Title: G patch domain-containing protein 2 (Gpatch2), Mus musculus [Q7TQC7]

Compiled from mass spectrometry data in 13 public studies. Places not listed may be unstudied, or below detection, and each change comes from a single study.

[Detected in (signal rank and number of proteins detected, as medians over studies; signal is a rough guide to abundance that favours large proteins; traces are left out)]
* primary neurons  rank 4900 of 9200 (1 study)
* round spermatids  rank 4500 of 7000 (1 study)
* hepatoma cells  rank 5800 of 8600 (1 study)

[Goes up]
* activated vs naive, in primary B cells from mouse lymph nodes: quantified only in Activated control (n=3)
* 50 nM rapamycin (40 h) vs DMSO in Elp3 knockout cells, in mouse EPP2 pancreatic cancer cells with doxycycline-induced Cas9: 2.3x (n=5)
* wild-type Citrobacter rodentium infection vs uninfected, in intestinal epithelial cells isolated from the colon of mice: 1.4x (n=2)

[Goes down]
* 48 h of epiblast-like cell induction vs untreated, in mouse embryonic stem cells (E14TG2a) differentiated towards epiblast-like cells: 1.7x (n=4)
* 72 h of epiblast-like cell induction vs untreated, in mouse embryonic stem cells (E14TG2a) differentiated towards epiblast-like cells: 1.7x (n=4)
* Ctu1 knockout vs control, both with 50 nM rapamycin, in mouse EPP2 pancreatic cancer cells with doxycycline-induced Cas9: 1.9x (n=5)
* liver-specific Lonp1 knockout vs wild type, in liver of mice: 1.6x (n=3)
* IgE, IL-4 and IL-33 vs untreated, in cultured primary mouse mast cells: 1.8x (n=4)
* 24 h 2D culture of primary hepatocytes vs whole liver, in primary hepatocytes isolated from liver of adult male C57BL/6NTac mice and 2D-cultured vs liver of adult male C57BL/6NTac mice: quantified only in Liver (n=8)

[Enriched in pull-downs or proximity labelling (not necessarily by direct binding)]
* FLAG-C18ORF25 pull-down vs FLAG-GFP alone, basal state, in anti-FLAG pull-downs from mouse C2C12 myotubes expressing FLAG-C18ORF25 vs anti-FLAG pull-downs from mouse C2C12 myotubes expressing FLAG-GFP: 36x (n=4)
* altSFPQ pull-down vs empty vector, in co-immunoprecipitations from mouse N2A cells expressing HA-tagged human SFPQ variants or empty vector: 2.2x (n=4)
* NLS-truncated SFPQ pull-down vs empty vector, in co-immunoprecipitations from mouse N2A cells expressing HA-tagged human SFPQ variants or empty vector: 2.1x (n=4)

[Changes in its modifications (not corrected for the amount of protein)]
* S114 and/or S116 phosphorylation (Q7TQC7): JAK2 V617F vs wild-type JAK2, both untreated, in mouse Ba/F3 pro-B cells expressing JAK2: 3x higher (n=4)
* S114 and/or S116 phosphorylation (Q7TQC7): ruxolitinib and EPO vs EPO alone, wild-type JAK2, in mouse Ba/F3 pro-B cells expressing JAK2: 2.1x higher (n=4)
* S33 phosphorylation (Q7TQC7): Ybx1 shRNA knockdown vs non-targeting shRNA, in mouse Ba/F3 pro-B cells expressing JAK2 V617F: 1.8x lower (n=4)
* S38 phosphorylation (Q7TQC7): Ybx1 shRNA knockdown vs non-targeting shRNA, in mouse Ba/F3 pro-B cells expressing JAK2 V617F: 1.6x lower (n=4)